**Polar metabolites of whole 5-day zebrafish larvae (Danio rerio), HILIC negative ion mode**

Wild-type zebrafish larvae were kept in embryo medium containing the vehicle DMSO from 4 to 5 days post-fertilisation. They were pooled and extracted with cold 80% methanol. The extract was profiled by hydrophilic interaction chromatography and high-resolution mass spectrometry in negative ion mode, which favours acids, nucleotides and free fatty acids. These larvae serve as controls in work on a compound that targets the kinase MNK2 to promote beta-cell regeneration.

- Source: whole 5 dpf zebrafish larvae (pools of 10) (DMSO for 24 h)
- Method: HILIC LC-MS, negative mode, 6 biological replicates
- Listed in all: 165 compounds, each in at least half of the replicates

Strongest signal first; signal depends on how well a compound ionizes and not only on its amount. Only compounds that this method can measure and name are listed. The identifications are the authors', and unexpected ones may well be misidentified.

rank,name,detected in
1,Leucine or Isoleucine,6/6
2,Hypoxanthine,6/6
3,Palmitic acid,6/6
4,N-Acetylaspartic acid or 2-Amino-3-oxoadipic acid,6/6
5,Lactic acid,6/6
6,Citric acid or Isocitric acid,6/6
7,Glutamic acid,6/6
8,Taurine,6/6
9,Threonic acid,6/6
10,Malic acid,6/6
11,Tryptophan,6/6
12,Stearic acid,6/6
13,DHA,6/6
14,ATP,6/6
15,Phosphocreatine,6/6
16,FA 18:1,6/6
17,Aspartic acid,6/6
18,Adrenochrome or Hippuric acid,6/6
19,ADP,6/6
20,Inosine,6/6
21,AMP,6/6
22,Glucose 6-phosphate or Fructose 6-phosphate,6/6
23,Glucose,6/6
24,Pyrophosphate,6/6
25,Lysine,6/6
26,5-Hydroxyisouric acid,6/6
27,Nonanoic acid,6/6
28,IMP,6/6
29,Succinic acid,6/6
30,UDP-N-acetylglucosamine or UDP-N-acetylgalactosamine,6/6
31,Myristic acid,6/6
32,Fumaric acid,6/6
33,Pantothenic acid,6/6
34,Uridine,6/6
35,Glycerol 3-phosphate,6/6
36,Pyroglutamic acid or 1-Pyrroline-3-hydroxy-5-carboxylic acid,6/6
37,beta-Hydroxy-beta-methylbutyric acid,6/6
38,FA 18:2,6/6
39,Arginine,6/6
40,UMP,6/6
41,3-Phosphoglyceric acid or 2-Phosphoglyceric acid,6/6
42,myo-Inositol,6/6
43,Capric acid,6/6
44,UDP-glucose or UDP-galactose,6/6
45,Glyceric acid,6/6
46,"Fructose 1,6-bisphosphate",6/6
47,UTP,6/6
48,Lauric acid,6/6
49,Xylonic acid or Lyxonic acid,6/6
50,3-Methyl-2-oxovaleric acid or 4-Methyl-2-oxovaleric acid,6/6
51,Palmitoleic acid,6/6
52,Arachidonic acid,6/6
53,Pentadecanoic acid,6/6
54,Docosapentaenoic acid,6/6
55,Margaric acid,6/6
56,Guanosine,6/6
57,UDP,6/6
58,3-Methyl-2-oxobutanoic acid,6/6
59,Itaconic acid or Mesaconic acid,6/6
60,Acetoacetic acid,6/6
61,4-Hydroxybenzoic acid,6/6
62,Xanthine,6/6
63,Sedoheptulose 7-phosphate,6/6
64,Pyruvic acid,6/6
65,4-Hydroperoxy-2-nonenal,6/6
66,2-Methylglutaconic acid,6/6
67,Azelaic acid,6/6
68,Cytidine,6/6
69,KDN,6/6
70,GDP,6/6
71,Methylcitric acid,6/6
72,GTP,6/6
73,GMP,6/6
74,Allantoic acid,6/6
75,Cystathionine,6/6
76,Phosphoenolpyruvic acid,6/6
77,16-Hydroxypalmitic acid,6/6
78,cis-Aconitic acid,6/6
79,CTP,6/6
80,2-Hydroxyglutaric acid,6/6
81,Thiosulfate,6/6
82,Erythrulose,6/6
83,Adipic acid,6/6
84,N-Acetylserylaspartic acid,6/6
85,Eicosenoic acid,6/6
86,FA 20:3,6/6
87,UDP-glucuronic acid,6/6
88,Malonic acid or 3-Hydroxypyruvic acid,6/6
89,Gulonic acid,6/6
90,CDP,6/6
91,2-Aminomuconic acid,6/6
92,N-Formylanthranilic acid or Noradrenochrome,6/6
93,2-Hydroxy-4-methylpentanoic acid,6/6
94,CMP,6/6
95,N-Acetylglutamic acid,6/6
96,gamma-Glutamyl-2-aminobutyric acid,6/6
97,4-Hydroxydodec-6-enoic acid,6/6
98,Pentitol,6/6
99,Phenylacetic acid or 4-Hydroxyphenylacetaldehyde,6/6
100,Hexadecanedioic acid,6/6
101,Phosphoserine,6/6
102,N-Formiminoglutamic acid,6/6
103,2-Oxoglutaric acid,6/6
104,Phytanic acid or Arachidic acid,6/6
105,Fructosylglycine,6/6
106,Ribose phosphate,6/6
107,Glucosamine 6-phosphate,6/6
108,Dihydroxyacetone phosphate,6/6
109,Dihydroxyoctadecenoic acid,6/6
110,Uracil,6/6
111,Hypotaurine,6/6
112,6-Phosphogluconic acid,6/6
113,2-Acetamido-5-oxopentanoic acid,6/6
114,GDP-mannose,6/6
115,Quinolinic acid,6/6
116,Dodecanedioic acid,6/6
117,ADP-mannose or GDP-fucose or ADP-glucose,6/6
118,Glycinamide ribonucleotide,6/6
119,Taurodeoxycholic acid or Taurochenodeoxycholic acid,6/6
120,Deoxyinosine,6/6
121,2-Oxoadipic acid,6/6
122,Argininosuccinic acid,6/6
123,11'-Carboxy-alpha-chromanol,6/6
124,Pristanic acid,6/6
125,15(S)-HETrE,6/6
126,12-Hydroxydodecanoic acid,6/6
127,N-Acetylcystathionine,6/6
128,Erythrose 4-phosphate,6/6
129,FA 14:1,6/6
130,14-Hydroxytetradecanoic acid,6/6
131,5-Hydroxylysine,6/6
132,9(10)-EpOME or 12(13)-EpOME,6/6
133,Fructosyllysine,6/6
134,"3,6-Dihydroxytetradec-8-enoic acid",6/6
135,Glucuronic acid 1-phosphate,6/6
136,"trans-4,5-Epoxy-2(E)-decenal",6/6
137,Orotic acid,6/6
138,"Sedoheptulose 1,7-bisphosphate",6/6
139,Thymidine,6/6
140,Cysteic acid,6/6
141,Fucose 1-phosphate,6/6
142,Deoxyuridine,6/6
143,N-Formylglycinamide ribonucleotide,6/6
144,ADP-ribose,6/6
145,dUDP,6/6
146,UDP-xylose,6/6
147,NADH,6/6
148,Carnosine,6/6
149,Cholesterol sulfate,6/6
150,N-Acetylneuraminic acid 9-phosphate,6/6
151,Galactosylglycerol,6/6
152,Kynurenic acid,6/6
153,dCTP,6/6
154,dIMP,6/6
155,"6-Hydroxytetradeca-2,4,8-trienoic acid",6/6
156,dTTP,6/6
157,Deoxyribose 5-phosphate or Deoxyribose 1-phosphate,6/6
158,Fructoselysine 3-phosphate,6/6
159,2-Keto-3-deoxy-D-glycero-D-galactononic acid 9-phosphate,3/6
160,Docosanedioic acid,6/6
161,5-Aminoimidazole-4-carboxamide ribotide,6/6
162,S-Lactoylglutathione,4/6
163,"12,13-Epoxy-9-hydroperoxy-10-octadecenoic acid",6/6
164,13'-Carboxy-alpha-tocopherol,4/6
165,Hexitol,4/6

Leucine/isoleucine, which this method cannot separate, is the most intense feature, alongside hypoxanthine, lactate, glutamate, taurine and citrate. Free fatty acids rank high, including palmitic, stearic, oleic-type and docosahexaenoic acid, as do adenine nucleotides and phosphocreatine. Together these reflect active energy metabolism in whole larvae.